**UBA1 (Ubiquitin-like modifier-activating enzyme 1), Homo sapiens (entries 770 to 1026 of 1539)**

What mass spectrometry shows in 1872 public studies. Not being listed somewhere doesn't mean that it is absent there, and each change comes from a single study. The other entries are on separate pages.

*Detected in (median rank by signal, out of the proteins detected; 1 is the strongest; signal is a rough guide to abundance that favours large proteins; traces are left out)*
liver spheroids [#310 of 3700 (2 studies, 210 to 410)]
pluripotent stem cells [#390 of 5600 (1 study)]
prostate [#260 of 2500 (5 studies, 100 to 380)]
NIH:OVCAR-3 cells [#360 of 4900 (1 study)]
chorionic villi [#180 of 1100 (2 studies, 140 to 210)]
pancreatic stellate cells [#270 of 2600 (2 studies, 59 to 480)]
TIG-3 cells [#430 of 6700 (1 study)]
pancreatic stroma [#240 of 2000 (1 study)]
aortic valve [#330 of 3800 (1 study)]
femoral artery [#320 of 3600 (1 study)]
HepaRG cells [#250 of 2200 (3 studies, 72 to 320)]
patient-derived glioblastoma cells [#340 of 4100 (1 study)]
SCC-25 cells [#300 of 3300 (1 study)]
terminal ileum [#210 of 1500 (1 study)]
kidney tubules [#380 of 5000 (1 study)]
left atrial appendage [#250 of 2200 (1 study)]
HT-1080 cells [#380 of 5000 (5 studies, 130 to 440)]
HMEC-1 cells [#310 of 3300 (1 study)]
tubulointerstitium [#200 of 1300 (1 study)]
fibroblastic foci [#240 of 2000 (2 studies, 220 to 270)]
OMM2.5 cells [#320 of 3400 (1 study)]
NCI-H23 cells [#400 of 5400 (2 studies, 230 to 580)]
hepatocytes [#330 of 3500 (7 studies, 230 to 640)]
sonicate fluid [#240 of 1900 (2 studies, 180 to 300)]
EGI-1 cells [#420 of 5800 (1 study)]
esophagus [#290 of 2800 (6 studies, 100 to 760)]
bronchoalveolar lavage fluid [#240 of 1800 (5 studies, 180 to 400)]
MSTO-211H spheroids [#110 of 360 (1 study)]
vertebra [#430 of 5700 (1 study)]
QH cells [#340 of 3500 (1 study)]
KURAMOCHI cells [#400 of 5100 (1 study)]
glomeruli [#200 of 1200 (4 studies, 57 to 290)]
VL-17A cells [#440 of 6100 (1 study)]
thoracic aorta [#470 of 6800 (1 study)]
left ventricle [#400 of 5000 (5 studies, 270 to 650)]
anterior lens capsule [#420 of 5500 (1 study)]
placenta [#230 of 1600 (3 studies, 110 to 470)]
adipocytes [#350 of 3700 (2 studies, 130 to 580)]
liver [#390 of 4700 (21 studies, middle half 270 to 600)]
HMC3 cells [#520 of 8100 (2 studies, 190 to 850)]
MUTZ-3 cells [#370 of 4200 (1 study)]
epidermal keratinocytes [#310 of 2900 (3 studies, 170 to 760)]
brainstem [#370 of 4000 (1 study)]
proximal tubular epithelial cells [#470 of 6400 (1 study)]
gingiva [#230 of 1400 (1 study)]
germinal vesicle oocytes [#460 of 6000 (1 study)]
mural thrombus [#250 of 1700 (1 study)]
endometrial organoids [#200 of 1100 (1 study)]
breast cell lines [#290 of 2300 (1 study)]
dermal interstitial fluid [#220 of 1300 (1 study)]
A549-ACE2 cells (Homo sapiens with Severe acute respiratory syndrome-related coronavirus) [#470 of 5700 (1 study)]
RT-112 cells [#320 of 2600 (2 studies, 63 to 570)]
medulla-derived Silk-Ovarioids [#150 of 580 (1 study)]
trigeminal ganglion [#300 of 2300 (1 study)]
skin dermal-epidermal junction [#190 of 920 (1 study)]
seminal vesicle [#270 of 1800 (1 study)]
soleus muscle [#430 of 4700 (2 studies, 320 to 540)]
mature scar [#240 of 1400 (1 study)]
vestibular schwannoma [#150 of 530 (1 study)]
cervix [#140 of 460 (1 study)]
subcutaneous adipose tissue [#360 of 3100 (4 studies, 120 to 500)]
ileal surface epithelium [#210 of 1100 (1 study)]
gingival crevicular fluid (Homo sapiens with microbial community) [#320 of 2500 (1 study)]
451Lu cells [#410 of 4000 (1 study)]
C3A cells [#380 of 3400 (1 study)]
sputum [#240 of 1400 (4 studies, 110 to 340)]
white blood cells [#300 of 2100 (2 studies, 250 to 360)]
blastocyst [#500 of 5800 (1 study)]
alveolar type 2 epithelial cells [#340 of 2600 (1 study)]
leukocytes [#200 of 880 (1 study)]
blood [#210 of 950 (3 studies, 110 to 330)]
lung alveoli [#280 of 1700 (1 study)]
outer annulus fibrosus [#270 of 1500 (1 study)]
uterosacral ligament [#200 of 870 (1 study)]
MEG-01 cells [#590 of 7300 (2 studies, 440 to 740)]
MKN45 cells [#340 of 2400 (1 study)]
primary hepatocytes [#490 of 4900 (3 studies, 480 to 570)]
lymph [#110 of 250 (1 study)]
HK-2 cells [#480 of 4600 (2 studies, 200 to 750)]
right ventricle myocardium [#360 of 2600 (1 study)]
epiretinal membrane [#240 of 1200 (1 study)]
meninges [#380 of 2800 (2 studies, 210 to 540)]
left ventricle myocardium [#370 of 2700 (2 studies, 350 to 390)]
colon goblet cells [#590 of 6800 (1 study)]
articular cartilage [#180 of 630 (3 studies, 150 to 390)]
OVCAR-3 cells [#620 of 7300 (3 studies, 290 to 1300)]
EBC-1 cells [#520 of 5000 (2 studies, 490 to 540)]
induced hepatocytes [#560 of 5900 (1 study)]
NBL-S cells [#460 of 3900 (1 study)]
sweat [#220 of 920 (2 studies, 220 to 230)]
thrombus [#310 of 1800 (2 studies, 140 to 490)]
hepatocyte spheroids [#420 of 3200 (3 studies, 310 to 460)]
brain parenchyma [#180 of 570 (1 study)]
intrahepatic cholangiocarcinoma cell lines [#390 of 2700 (1 study)]
skeletal muscle [#350 of 2100 (17 studies, middle half 240 to 440)]
CuFi-5 cells [#460 of 3700 (1 study)]
muscle-tendon tissue [#420 of 3000 (1 study)]
iPSC-derived skeletal muscle cells [#260 of 1200 (1 study)]
kidney stone [#150 of 400 (1 study)]
peritoneum [#140 of 320 (1 study)]
gastric tumor tissue immune cells [#310 of 1600 (1 study)]
alveoli [#290 of 1400 (1 study)]
cortex-derived Silk-Ovarioids [#190 of 580 (1 study)]
menstrual blood-derived mesenchymal stem cells [#290 of 1300 (1 study)]
transplanted colon organoids [#560 of 4700 (1 study)]
melanoma tumor [#440 of 2700 (1 study)]
LN-18 cells [#400 of 2300 (1 study)]
CHP-212 cells [#370 of 1900 (1 study)]
cultured adipocytes [#650 of 6000 (1 study)]
pelvis [#620 of 5400 (1 study)]
right atrial appendage [#540 of 3900 (1 study)]
skull [#570 of 4200 (2 studies, 450 to 690)]
interventricular septum [#670 of 5400 (1 study)]
type 2 skeletal muscle fibers [#400 of 1900 (1 study)]
skeletal muscle fibers [#450 of 2400 (5 studies, 240 to 580)]
vertebral bone marrow [#260 of 760 (1 study)]
HFE145 cells [#460 of 2400 (1 study)]
kidney perfusate [#170 of 310 (1 study)]
H1944 cells [#490 of 2700 (1 study)]
saliva (microbial community with Homo sapiens) [#320 of 1100 (1 study)]
vertebral bone [#180 of 360 (1 study)]
bile [#440 of 2000 (2 studies, 400 to 470)]
drain fluid [#380 of 1500 (1 study)]
saliva [#280 of 780 (10 studies, middle half 180 to 300)]
skull bone marrow [#660 of 4300 (1 study)]
Huh7 cells (Homo sapiens with Zika virus) [#430 of 1800 (1 study)]
type 1 skeletal muscle fibers [#440 of 1900 (1 study)]
stratum corneum [#610 of 3500 (1 study)]
lens [#310 of 880 (2 studies, 290 to 320)]
olfactory mucosa [#600 of 3300 (1 study)]
143B cells [#700 of 4500 (1 study)]
duodenum [#380 of 1300 (2 studies, 370 to 400)]
brain capillary [#210 of 390 (1 study)]
maternal-fetal contact region [#370 of 1200 (1 study)]
semen [#380 of 1300 (2 studies, 240 to 520)]
dental pulp [#320 of 870 (1 study)]
bile duct [#570 of 2800 (2 studies, 390 to 760)]
surgical drain fluid [#460 of 1700 (1 study)]
appendix [#500 of 2000 (1 study)]
gastric tumor tissue [#440 of 1500 (1 study)]
peripheral nerve [#240 of 450 (1 study)]
Huh7 cells (Homo sapiens with Poliovirus) [#480 of 1800 (1 study)]
Huh7 cells (Homo sapiens with Dengue virus) [#490 of 1800 (1 study)]
nucleus pulposus [#340 of 830 (1 study)]
cerebral arteries [#240 of 430 (1 study)]
follicular fluid [#370 of 980 (1 study)]
intestine [#580 of 2400 (2 studies, 350 to 800)]
OV231 cells [#1000 of 7200 (1 study)]
HCT-15 cells [#920 of 5900 (2 studies, 260 to 1600)]
myocardium [#640 of 2800 (1 study)]
gastric tumor stroma [#480 of 1500 (1 study)]
arterial media [#320 of 670 (1 study)]
inner annulus fibrosus [#390 of 970 (1 study)]
gingival epithelial cells [#430 of 1100 (1 study)]
abdominal aorta [#310 of 600 (1 study)]
heart [#680 of 2800 (5 studies, 140 to 780)]
bronchoalveolar lavage fluid (Homo sapiens with Severe acute respiratory syndrome coronavirus 2) [#360 of 720 (1 study)]
N/TERT-1 keratinocytes [#1100 of 6900 (1 study)]
wound fluid [#370 of 750 (1 study)]
NP/inner annulus fibrosus [#420 of 990 (1 study)]
vertebra bone marrow [#1000 of 5400 (1 study)]
pelvis bone marrow [#1000 of 5500 (1 study)]
urine [#640 of 2000 (7 studies, 300 to 1800)]
temporal artery [#950 of 4200 (1 study)]
intracellular in epithelial cells (Pseudomonas aeruginosa with Homo sapiens) [#990 of 4200 (1 study)]
inner limiting membrane [#400 of 670 (1 study)]
NUGC-4 cells [#760 of 2300 (1 study)]
seminal plasma [#450 of 780 (1 study)]
infected red blood cells (Plasmodium falciparum with Homo sapiens) [#760 of 1900 (1 study)]
occipital artery [#1100 of 4200 (1 study)]
HSC-6 cells [#1000 of 3200 (1 study)]
cerebrospinal fluid [#570 of 1000 (2 studies, 530 to 610)]
embryo [#670 of 1200 (1 study)]
PEO1 cells [#1600 of 6300 (1 study)]
amniotic fluid cells [#960 of 1800 (3 studies, 770 to 1100)]
dental plaque (microbial community with Homo sapiens) [#1400 of 2500 (1 study)]
1411H cells [#1400 of 2100 (1 study)]

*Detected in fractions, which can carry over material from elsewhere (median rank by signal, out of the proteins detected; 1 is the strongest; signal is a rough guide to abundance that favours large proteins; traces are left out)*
iPSC-derived cortical neurons, insoluble fraction [#10 of 3200 (1 study)]
SiHa cells, cytoplasm [#15 of 2200 (1 study)]
C-33 A cells, cytoplasm [#19 of 2300 (1 study)]
Expi293F cells, extracellular vesicles [#23 of 2900 (1 study)]
HEK293F cells, cytoplasm [#33 of 5700 (1 study)]
HEK293 cells, soluble fraction [#35 of 4300 (1 study)]
brain microvascular endothelial cells, culture medium [#22 of 1700 (1 study)]
HEK293 cells, cytosol [#26 of 2200 (2 studies, 19 to 32)]
MIA PaCa-2 cells, soluble fraction [#25 of 2000 (1 study)]
HCT116 cells, cytoplasm [#31 of 3000 (2 studies, 28 to 34)]
fibroblasts, cytosol (Homo sapiens with Murine respirovirus) [#44 of 5900 (1 study)]
fibroblasts, cytosol [#47 of 6100 (1 study)]
HEK293 cells, culture medium [#27 of 1900 (2 studies, 12 to 42)]
pancreatic cancer cell lines, cell surface [#46 of 3600 (1 study)]
LNCaP cells, extracellular vesicles [#48 of 3800 (1 study)]
MHCCLM3 cells, extracellular vesicles [#31 of 1500 (1 study)]
MHCC97L cells, extracellular vesicles [#31 of 1500 (1 study)]
fetal cortex cerebroids, insoluble extracellular matrix fraction [#42 of 2500 (1 study)]
kidney organoids, cellular fraction [#56 of 4100 (1 study)]
primary NK cells, extracellular vesicles [#37 of 1700 (1 study)]
U937 cells, culture medium [#42 of 2100 (1 study)]
HEK293T cells, FUS droplets [#47 of 2400 (1 study)]
pancreatic cancer cell lines, nucleus [#52 of 2800 (1 study)]
angular gyrus, Sarkosyl-soluble fraction [#63 of 4000 (1 study)]
pancreatic cancer cell lines, culture medium [#54 of 2900 (2 studies, 38 to 70)]
Jurkat cells, extracellular vesicles [#58 of 3100 (2 studies, 52 to 63)]
LAPC-4 cells, extracellular vesicles [#79 of 5600 (1 study)]
MIHA cells, extracellular vesicles [#46 of 1800 (1 study)]
MIA PaCa-2 cells, culture medium [#55 of 2500 (3 studies, 52 to 180)]
HEK293T cells, culture medium [#44 of 1600 (1 study)]
angular gyrus, sarkosyl-insoluble fraction [#100 of 7500 (1 study)]
DiFi cells, extracellular nanoparticles [#43 of 1300 (1 study)]
kidney organoids, extracellular matrix [#74 of 3500 (1 study)]
fetal cortex cerebroids, cellular CHAPS-soluble fraction [#65 of 2700 (1 study)]
LN-308 cells, culture medium [#43 of 1100 (1 study)]
seminal plasma, extracellular vesicles [#65 of 2200 (1 study)]
IMR-90 cells, soluble fraction [#120 of 7100 (1 study)]
lung cancer cell lines, culture medium [#94 of 4100 (1 study)]
RKO cells, culture medium [#69 of 2200 (1 study)]
NCI-H358 cells in decellularized lung scaffold, extracellular matrix extract (Homo sapiens with Rattus norvegicus) [#81 of 3000 (1 study)]
brain microvascular endothelial cells, extracellular vesicles (Homo sapiens with Escherichia coli) [#52 of 1200 (1 study)]
MDA-MB-468 cells, culture medium [#76 of 2400 (1 study)]
KM12L4a cells, culture medium [#84 of 2700 (1 study)]
naive pluripotent stem cells, chromatin [#120 of 5600 (1 study)]
DiFi cells, supermeres [#54 of 1100 (2 studies, 45 to 62)]
breast adipose tissue, extracellular vesicles [#79 of 2300 (1 study)]
subventricular zone, extracellular matrix [#44 of 700 (1 study)]
HEK293F cells, cytosol [#91 of 2900 (1 study)]
MDA-MB-231 cells, sheddome supernatant [#77 of 2100 (1 study)]
glioblastoma cells, culture medium [#82 of 2300 (2 studies, 45 to 120)]
H522 cells, culture medium [#61 of 1300 (1 study)]
H69AR cells, membranes [#50 of 830 (1 study)]
HPDE cells, culture medium [#79 of 2000 (1 study)]
MEG-01 cells, secretome [#91 of 2300 (1 study)]
HNSCC cell lines, culture medium [#100 of 3000 (1 study)]
iPSC-derived astrocytes, culture medium [#110 of 3100 (1 study)]
prostate cancer cells, culture medium [#110 of 3600 (2 studies, 86 to 140)]
cerebral organoids, extracellular vesicles [#68 of 1300 (1 study)]
SU-DHL-5 cells, chromatin [#110 of 3400 (1 study)]
colorectal cancer cell lines, culture medium [#120 of 4100 (1 study)]
substantia nigra pars compacta, neuromelanin granules [#67 of 1200 (1 study)]
spinal cord, synaptoneurosomes [#150 of 5500 (1 study)]
PC-3 cells, extracellular vesicles [#96 of 2300 (2 studies, 63 to 130)]
MCF-7 cells, extracellular vesicles [#90 of 2000 (4 studies, 31 to 160)]
brain microvascular endothelial cells, extracellular vesicles [#79 of 1500 (3 studies, 62 to 90)]
pancreatic ductal adenocarcinoma cells, secretome [#110 of 3100 (1 study)]
K562 cells, NP-40-soluble fraction [#150 of 5400 (1 study)]
retina, extracellular vesicles [#74 of 1300 (1 study)]
SH-SY5Y cells, mitochondria [#110 of 3000 (1 study)]
blood, depleted of abundant proteins [#56 of 710 (1 study)]
MDA-MB-231 cells, culture medium [#110 of 2700 (3 studies, 100 to 200)]
white matter, extracellular vesicles [#120 of 3500 (1 study)]
Capan-2 cells, culture medium [#50 of 560 (1 study)]
fetal cortex cerebroids, soluble ECM fraction [#110 of 2800 (1 study)]
HEK293T cells, polyG inclusions [#48 of 520 (1 study)]
HUVEC, culture medium [#120 of 3100 (1 study)]
foreskin fibroblasts, cytoplasm [#160 of 5900 (1 study)]
NCI-H2081 cells, culture medium [#81 of 1400 (1 study)]
iPSC-derived astrocytes, extracellular vesicles [#130 of 3600 (1 study)]
H1975 cells, culture medium [#74 of 1200 (1 study)]